LOC106795490, BED-type domain-containing protein in Glycine max [K7M034]

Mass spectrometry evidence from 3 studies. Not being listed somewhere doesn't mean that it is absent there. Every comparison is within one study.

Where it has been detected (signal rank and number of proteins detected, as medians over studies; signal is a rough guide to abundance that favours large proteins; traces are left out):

* leaf | no. 1500 of 4500 (2 studies, 960 to 2100)

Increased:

* flooding (2 days) vs non-flooded, in wild type [roots including hypocotyl of 4-day-old soybean seedlings, cultivar Enrei]: quantified only in WT flooded (n=3)
* flooding (2 days) vs non-flooded, in mutant line [roots including hypocotyl of 4-day-old soybean seedlings, flooding-tolerant mutant line]: quantified only in Mutant flooded (n=3)